Title: N-Acetylputrescine

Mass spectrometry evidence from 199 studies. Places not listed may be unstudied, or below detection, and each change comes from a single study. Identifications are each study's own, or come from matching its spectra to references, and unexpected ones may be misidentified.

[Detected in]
blood plasma (Homo sapiens) — 25 studies
feces (Homo sapiens) — 13 studies
urine (Homo sapiens) — 10 studies
blood serum (Homo sapiens) — 10 studies
blood plasma (Mus musculus) — 6 studies
feces (Mus musculus) — 5 studies
cecal contents (Mus musculus) — 5 studies
cultured cells (Escherichia coli) — 4 studies
saliva (Homo sapiens) — 4 studies
blood serum (Mus musculus) — 4 studies
feces (microbial community with Homo sapiens) — 4 studies
A549 cells (Homo sapiens) — 3 studies
blood plasma (Rattus norvegicus) — 3 studies
cultured cells (Saccharomyces cerevisiae) — 3 studies
feces (microbial community with Mus musculus) — 3 studies
skeletal muscle (Bos taurus) — 2 studies
blood serum (Canis lupus familiaris) — 2 studies
liver (Homo sapiens) — 2 studies
cerebrospinal fluid (Homo sapiens) — 2 studies
blood (Homo sapiens) — 2 studies
kidney (Mus musculus) — 2 studies
CD8+ T cells (Mus musculus) — 2 studies
cecum (Mus musculus) — 2 studies
heart (Mus musculus) — 2 studies
colon contents (Mus musculus) — 2 studies
liver (Rattus norvegicus) — 2 studies
hippocampus (Rattus norvegicus) — 2 studies
bulb (Allium sativum) — 1 study
whole animal (Aphaenogaster picea) — 1 study
whole body (Apis mellifera) — 1 study
whole plant (Arabidopsis thaliana) — 1 study
cultured cells (Bacteroides fragilis) — 1 study
cultured cells (Bacteroides thetaiotaomicron) — 1 study
uterine fluid (Bos taurus) — 1 study
whole animal (Caenorhabditis elegans) — 1 study
L1 larva (Caenorhabditis elegans) — 1 study
cultured cells (Candida albicans) — 1 study
duodenum (Canis lupus familiaris) — 1 study
ileum (Canis lupus familiaris) — 1 study
colon (Canis lupus familiaris) — 1 study
rectum (Canis lupus familiaris) — 1 study
MDCK cells (Canis lupus familiaris) — 1 study
milk (Capra hircus) — 1 study
edible part (Capsicum annuum) — 1 study
mother bulb (Corydalis yanhusuo) — 1 study
son bulb (Corydalis yanhusuo) — 1 study
larva (Danio rerio) — 1 study
head (Drosophila melanogaster) — 1 study
cultured cells (Eggerthella lenta) — 1 study
fruit (Eriobotrya japonica) — 1 study
feces (Felis catus) — 1 study
cultured cells (Fusobacterium nucleatum) — 1 study
infant stool (Homo sapiens) — 1 study
MDA-MB-231 cells (Homo sapiens) — 1 study
A549 cells (Homo sapiens with Rickettsia parkeri) — 1 study
stool (Homo sapiens) — 1 study
glioblastoma stem cells (Homo sapiens) — 1 study
keratinocytes (Homo sapiens) — 1 study
pluripotent stem cells (Homo sapiens) — 1 study
HT-29 cells (Homo sapiens) — 1 study
PC-3 cells (Homo sapiens) — 1 study
K562 cells (Homo sapiens) — 1 study
blood serum (Homo sapiens with Plasmodium falciparum) — 1 study
feces (Homo sapiens with microbial community) — 1 study
thyroid (Homo sapiens) — 1 study
fallopian tube epithelial cells (Homo sapiens) — 1 study
ovarian cancer cells (Homo sapiens) — 1 study
esophagus (Homo sapiens) — 1 study
JHOC-5 cells (Homo sapiens) — 1 study
U2OS cells (Homo sapiens) — 1 study
HEK293 cells (Homo sapiens) — 1 study
MIA PaCa-2 cells (Homo sapiens) — 1 study
iPSC-derived microglia (Homo sapiens) — 1 study
vitreous humor (Homo sapiens) — 1 study
H1299 cells (Homo sapiens) — 1 study
clear cell renal cell carcinoma (Homo sapiens) — 1 study
kidney (Homo sapiens) — 1 study
edible part (Lactuca sativa) — 1 study
leaf (Lactuca sativa) — 1 study
edible part (Malus domestica) — 1 study
fruit (Malus domestica) — 1 study
pupa (Megachile rotundata) — 1 study
cecal contents (Mesocricetus auratus) — 1 study
duodenum content (Mus musculus) — 1 study
placenta (Mus musculus) — 1 study
bone marrow (Mus musculus) — 1 study
feces (Mus musculus with Clostridia) — 1 study
feces (Mus musculus with Escherichia coli) — 1 study
glioblastoma neurospheres (Mus musculus) — 1 study
cecal contents (Mus musculus with Clostridioides difficile) — 1 study
lung (Mus musculus) — 1 study
small intestine contents (Mus musculus) — 1 study
cecal contents (Mus musculus with Bacteroides thetaiotaomicron with Collinsella aerofaciens with Eubacterium rectale with Parabacteroides distasonis with Edwardsiella tarda) — 1 study
cecal contents (Mus musculus with Bacteroides thetaiotaomicron with Collinsella aerofaciens with Eubacterium rectale with Parabacteroides distasonis with Edwardsiella tarda with Clostridium sporogenes) — 1 study
cecal contents (Mus musculus with Bacteroides thetaiotaomicron) — 1 study
cecal contents (Mus musculus with Clostridium sporogenes) — 1 study
feces (Mus musculus with Bacteroides thetaiotaomicron with Collinsella aerofaciens with Eubacterium rectale with Parabacteroides distasonis with Edwardsiella tarda) — 1 study
feces (Mus musculus with Bacteroides thetaiotaomicron with Collinsella aerofaciens with Eubacterium rectale with Parabacteroides distasonis with Edwardsiella tarda with Clostridium sporogenes) — 1 study
feces (Mus musculus with Bacteroides thetaiotaomicron) — 1 study
feces (Mus musculus with Clostridium sporogenes) — 1 study
feces (Mus musculus with Anaerostipes sp.) — 1 study
feces (Mus musculus with Citrobacter portucalensis) — 1 study
urine (Mus musculus) — 1 study
urine (Mus musculus with Bacteroides thetaiotaomicron with Collinsella aerofaciens with Eubacterium rectale with Parabacteroides distasonis with Edwardsiella tarda) — 1 study
urine (Mus musculus with Bacteroides thetaiotaomicron with Collinsella aerofaciens with Eubacterium rectale with Parabacteroides distasonis with Edwardsiella tarda with Clostridium sporogenes) — 1 study
cecal contents (Mus musculus with Citrobacter portucalensis) — 1 study
blood serum (Mus musculus with Anaerostipes sp.) — 1 study
blood serum (Mus musculus with Citrobacter portucalensis) — 1 study
urine (Mus musculus with Bacteroides thetaiotaomicron) — 1 study
urine (Mus musculus with Clostridium sporogenes) — 1 study
urine (Mus musculus with Citrobacter portucalensis) — 1 study
blood plasma (Mus musculus with Plasmodium chabaudi) — 1 study
cecum (Mus musculus with Escherichia coli) — 1 study
hematopoietic stem and progenitor cells (Mus musculus) — 1 study
liver (Mus musculus) — 1 study
tumor-infiltrating neutrophils (Mus musculus) — 1 study
cecum (Mus musculus with microbial community) — 1 study
intestinal epithelial cells (Mus musculus) — 1 study
Fh1fl/fl cells (Mus musculus) — 1 study
Fh1-/- cells (Mus musculus) — 1 study
hypothalamus neurons (Mus musculus) — 1 study
dorsal root ganglion (Mus musculus) — 1 study
cultured kidney cells (Mus musculus) — 1 study
colon mucosa (Mus musculus) — 1 study
stomach contents (Mus musculus) — 1 study
proximal small intestine contents (Mus musculus) — 1 study
mid small intestine contents (Mus musculus) — 1 study
distal small intestine contents (Mus musculus) — 1 study
cerebral cortex (Mus musculus) — 1 study
lung tumor-derived cell lines (Mus musculus) — 1 study
gastrocnemius muscle (Mus musculus) — 1 study
3T3-L1 cells (Mus musculus) — 1 study
HY15549 cells (Mus musculus) — 1 study
brain (Mus musculus) — 1 study
CD4+ T cells (Mus musculus) — 1 study
portal vein plasma (Mus musculus) — 1 study
small cell lung cancer cells (Mus musculus) — 1 study
edible part (Ocimum basilicum) — 1 study
rumen fluid (Ovis aries) — 1 study
fruit (Phoenix dactylifera) — 1 study
cultured cells (Porphyromonas gingivalis) — 1 study
edible part (Prunus persica) — 1 study
brain (Rattus norvegicus) — 1 study
right ventricle (Rattus norvegicus) — 1 study
cortex (Rattus norvegicus) — 1 study
hypothalamus (Rattus norvegicus) — 1 study
skeletal muscle (vastus lateralis) (Rattus norvegicus) — 1 study
kidney (Rattus norvegicus) — 1 study
adrenal gland (Rattus norvegicus) — 1 study
colon (Rattus norvegicus) — 1 study
spleen (Rattus norvegicus) — 1 study
ovary (Rattus norvegicus) — 1 study
lung (Rattus norvegicus) — 1 study
small intestine (Rattus norvegicus) — 1 study
brown adipose tissue (Rattus norvegicus) — 1 study
white adipose tissue (Rattus norvegicus) — 1 study
vena cava (Rattus norvegicus) — 1 study
cerebral cortex (Rattus norvegicus) — 1 study
cultured cells (Salmonella enterica) — 1 study
edible part (Solanum lycopersicum) — 1 study
fruit (Solanum lycopersicum) — 1 study
cultured cells (Streptococcus gordonii) — 1 study
cultured cells (Streptococcus mutans) — 1 study
cultured cells (Streptococcus oralis) — 1 study
feces (Sus scrofa) — 1 study
feces (Sus scrofa with Escherichia coli) — 1 study
bradyzoite tissue cysts (Toxoplasma gondii) — 1 study
flag leaf (Triticum aestivum) — 1 study
cultured cells (Trypanosoma brucei brucei) — 1 study
cultured cells (Vibrio cholerae) — 1 study
endosperm (Zea mays) — 1 study
kernel (Zea mays) — 1 study
edible part (Zea mays) — 1 study
gut (microbial community with Mus musculus) — 1 study
small intestine contents (microbial community with Mus musculus) — 1 study
cecal contents (microbial community with Mus musculus) — 1 study
feces (microbial community) — 1 study
sewage sludge (microbial community) — 1 study
stromatolite mat (microbial community) — 1 study
dental plaque (microbial community with Homo sapiens) — 1 study
feces (microbial community with Canis lupus familiaris) — 1 study

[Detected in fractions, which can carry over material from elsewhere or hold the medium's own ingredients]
culture medium (Burkholderia sp.) — 1 study
cultured cells, ethyl acetate extract of culture broth (Escherichia coli) — 1 study
cultured cells, culture medium (Escherichia coli) — 1 study
HT-29 cells, culture medium (Homo sapiens) — 1 study
Caco-2 cells, culture medium (Homo sapiens) — 1 study
cardiac fibroblasts, culture medium (Homo sapiens) — 1 study
culture medium (Mus musculus) — 1 study
cultured cells, culture medium (Veillonella parvula) — 1 study
culture medium (microbial community with Mus musculus) — 1 study

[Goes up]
human A549 cells | Rickettsia parkeri infection (4 days) vs mock-infected | 2× (n=5)
blood plasma of adult intensive care unit patients | septic shock with gram-negative bloodstream infection vs ICU controls | 2.1× (n=21)
plasma from adult humans | septic shock vs ambulatory controls | 3.5× (n=19)
plasma from adult humans | bacteremia without sepsis vs ambulatory controls | 1.9× (n=18)
plasma from adult humans | cardiogenic shock vs ambulatory controls | 2× (n=19)
plasma from adult humans | septic shock vs cardiogenic shock | 1.5× (n=19)
cardiac puncture plasma of male C57BL/6J mice | vancomycin vs no antibiotic, both on high-fat diet | 4.1× (n=7)
portal vein plasma of male C57BL/6J mice | vancomycin vs no antibiotic, both on high-fat diet | 7.5× (n=7)
serum of children | Plasmodium falciparum malaria vs before infection | 1.5× (n=99)
in vitro differentiated CD4+ T cells from wild-type C57BL/6 mice | Th17 conditions vs no added cytokines, wild type | 3.7× (n=3)
cecal contents of C57BL/6 mice | DSS colitis (1.5% DSS for 5 days) vs control | quantified only in DSS colitis (n=5)
cecal contents of adult male Swiss Webster mice | five-member bacterial community vs germ-free | 62× (n=9)
cecal contents of adult male Swiss Webster mice | six-member bacterial community vs germ-free | 5.1× (n=9)
cecal contents of adult male Swiss Webster mice | Bacteroides thetaiotaomicron mono-colonization vs germ-free | 5.3× (n=4)
cecal contents of adult male Swiss Webster mice | Clostridium sporogenes mono-colonization vs germ-free | 3.9× (n=4); this study has 3 more such comparisons
luminal contents of the cecum of C57BL/6 mice | amoxicillin vs vehicle | 1.8× (n=6)
cecal contents of BALB/c mice colonized with a 14-member synthetic human gut microbiota vs cecal contents of germ-free BALB/c mice | 14SM colonization vs germ-free, both on fiber-free diet | 16× (n=4)
cecal contents of BALB/c mice colonized with a 14-member synthetic human gut microbiota vs cecal contents of germ-free BALB/c mice | 14SM colonization vs germ-free, both on fiber-rich diet | 11× (n=4)
Salmonella enterica serovar Typhimurium LT2 cells | ridA mutant vs wild type, both in minimal medium | 1.9× (n=10)
met6 knockout Saccharomyces cerevisiae CEN.PK cells | 4 h methionine removal vs 0 h (methionine-supplemented) | 3.7× (n=3)
met6 knockout Saccharomyces cerevisiae CEN.PK cells | 15 h methionine removal vs 0 h (methionine-supplemented) | 19× (n=3)
SAM1 SAM2 double-knockout Saccharomyces cerevisiae cells (CEN.PK) | 2 h after SAM withdrawal vs 0 h | 1.6× (n=3)
SAM1 SAM2 double-knockout Saccharomyces cerevisiae cells (CEN.PK) | 4 h after SAM withdrawal vs 0 h | 3.8× (n=3)
SAM1 SAM2 double-knockout Saccharomyces cerevisiae cells (CEN.PK) | 6 h after SAM withdrawal vs 0 h | 10× (n=3)
SAM1 SAM2 double-knockout Saccharomyces cerevisiae cells (CEN.PK) | 15 h after SAM withdrawal vs 0 h | 35× (n=3)
esophageal mucosa tissue from people with or without esophageal squamous cell carcinoma | early stage ESCC tumour vs normal tissue | 5.6× (n=16)
feces of germ-free C57BL/6 mice | Clostridia consortium colonization vs germ-free | 17× (n=4)
feces of germ-free C57BL/6 mice | Escherichia coli colonization vs germ-free | 5.3× (n=3)
feces of healthy adult domestic shorthair research cats | clindamycin with placebo (end of 21-day treatment) vs baseline | 4.2× (n=4)
human stool samples | Crohn's disease vs non-IBD controls | 9.5× (n=56)
feces of adult male Swiss Webster mice | six-member bacterial community vs germ-free | 4× (n=3)
feces of adult male Swiss Webster mice | Bacteroides thetaiotaomicron mono-colonization vs germ-free | 5.4× (n=4)
feces of adult male Swiss Webster mice | Clostridium sporogenes mono-colonization vs germ-free | 4× (n=4)
feces of adult male Swiss Webster mice | Anaerostipes sp. mono-colonization vs germ-free | 3.2× (n=8); this study has 2 more such comparisons
feces of infants and young children | age 6 months vs birth | 4.8× (n=40)
feces of infants and young children | age 24 months vs birth | 15× (n=40)
feces of adult humans | Crohn disease vs healthy controls | 13× (n=16)
human feces | Crohn's disease vs healthy controls | 6.3× (n=27)
feces of adult male C57BL/6 mice | Altered Schaedler flora colonization vs germ-free | 5.7× (n=6)
flag leaves of stay-green bread wheat genotype | high temperature vs control temperature, 10 days | 2.4× (n=6)
gastrocnemius muscle of young (8-week-old) male mice | KPC tumor-bearing vs saline control, young mice | 2.7× (n=5)
heart tissue of mice | transverse aortic constriction vs sham surgery, both on vehicle | 2.3× (n=4)
kidneys of newborn (P0) mice | prenatal rapamycin vs vehicle in Tsc1 knockout | 2.2× (n=5)
whole 7-day-old zebrafish larvae | ndufs2-/- vs wild type | 2.3× (n=3)
canine MDCK kidney cells | Exoc5 knockdown vs control | 1.5× (n=6)
human MiaPaCa-2 pancreatic cancer cells | adaptation to 25 uM cystine for 4 weeks vs control | 2.6× (n=3)
roots of six-month-old potted Haloxylon salicornicum seedlings | 15 days of water withholding vs well-watered control | 6.2× (n=4)
shoots of six-month-old potted Haloxylon salicornicum seedlings | 15 days of water withholding vs well-watered control | 4.8× (n=4)
shoots of six-month-old potted Haloxylon salicornicum seedlings | rewatering for 15 days after drought vs well-watered control | 11× (n=4)
urine of adult male Swiss Webster mice | five-member bacterial community vs germ-free | 1.8× (n=3)
whole Caenorhabditis elegans worms | fasting for 4 hours vs fed ad libitum | 3.9× (n=3)

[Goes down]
human A549 lung cancer cells with doxycycline-inducible NRF2 shRNA and shRNA-resistant full-length NRF2 | doxycycline (endogenous NRF2 knockdown, full-length NRF2 rescue) vs no doxycycline | 2.4× (n=4)
human A549 lung cancer cells with doxycycline-inducible NRF2 shRNA and luciferase control | A-485 vs DMSO, both with doxycycline | 5.4× (n=4)
OT-I CD8+ T cells from mouse spleen and lymph nodes, activated in culture with anti-CD3 and anti-CD28 | GOT1 knockout vs wild type, activated for 24 h | 2× (n=3)
cecal content of cefoperazone-treated adult C57BL/6 mice | 30 h after C. difficile challenge vs before challenge | 5.9× (n=7)
Salmonella enterica serovar Typhimurium LT2 cells | 1 mM L-isoleucine vs no supplement, in ridA mutant | 2.2× (n=10)
Salmonella enterica serovar Typhimurium LT2 cells | 1 mM glycine vs no supplement, in ridA mutant | 1.8× (n=10)
flag leaves of bread wheat cultivar Sonalika | high temperature vs control temperature, 7 days | 2.2× (n=6)
fruit flesh of loquat cultivars | white-fleshed vs orange-fleshed cultivars | 2.8× (n=7)
human HCT-116 colorectal cancer cells, aqueous-phase metabolite extract | hypoxia (2% O2) vs normoxia (21% O2) | 2.4× (n=10)
human HCT-116 colorectal cancer cells, aqueous-phase metabolite extract | anoxia (0.1% O2) vs normoxia (21% O2) | 2× (n=10)
human HEK293 cells grown in DMEM with 10% dialyzed FBS | 10 mM N-methyl-arginine vs PBS vehicle, in sgTomato control cells | 1.7× (n=3)
human HEK293 cells grown in DMEM with 10% dialyzed FBS | 20 mM N-methyl-arginine vs PBS vehicle, in sgTomato control cells | 5× (n=3)
human HEK293 cells grown in DMEM with 10% dialyzed FBS | 10 mM N-methyl-arginine vs PBS vehicle, in ALDH7A1 knockout cells | 1.8× (n=3)
human HEK293 cells grown in DMEM with 10% dialyzed FBS | 20 mM N-methyl-arginine vs PBS vehicle, in ALDH7A1 knockout cells | 5× (n=3)
mouse HY15549 iSNAT2 KPC pancreatic cancer cells (endogenous Slc38a2 deleted, dox-inducible human SLC38A2) | SNAT2 knockout (no doxycycline) vs SNAT2 re-expressed (doxycycline) | 11× (n=5)
intestinal epithelial cells from the proximal small intestine of adult Dars2 fl/fl mice | Dars2 knockout vs control, both Dars2 fl/fl mice given tamoxifen | 2.2× (n=8)
human MDA-MB-231 breast cancer cells | p38 gamma knockdown vs scrambled control | 1.9× (n=10)
mother bulbs of field-grown Corydalis yanhusuo | maturity period vs expansion period | 2.8× (n=3)
whole pupae of the alfalfa leafcutting bee Megachile rotundata | melanized pupae vs red-eye pupae | 1.8× (n=20)
small cell lung cancer cells derived from Rb1/Trp53 floxed (RP) mouse tumours | ASCL1-high neuroendocrine floaters vs ASCL1-low non-neuroendocrine stickers | 48× (n=10)
son bulbs of field-grown Corydalis yanhusuo | maturity period vs expansion period | 4.3× (n=3)

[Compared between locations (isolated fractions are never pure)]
Homo sapiens | ccRCC tumour vs adjacent normal kidney, both sampled intraoperatively in vivo | 3.4× lower (n=5)
Corydalis yanhusuo | son bulb vs mother bulb, expansion period | 2× higher (n=3)